== LOC101247914 (3-isopropylmalate dehydrogenase) in Solanum lycopersicum ==

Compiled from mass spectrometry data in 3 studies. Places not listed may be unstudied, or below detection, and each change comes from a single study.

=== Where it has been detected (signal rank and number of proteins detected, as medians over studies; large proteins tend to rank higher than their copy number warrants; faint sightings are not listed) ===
- leaf  #560 of 2100 (1 study)
- stamen  #590 of 2100 (1 study)

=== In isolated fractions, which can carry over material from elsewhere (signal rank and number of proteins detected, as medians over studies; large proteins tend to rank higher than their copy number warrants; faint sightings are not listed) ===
- phloem exudate  #480 of 1900 (1 study)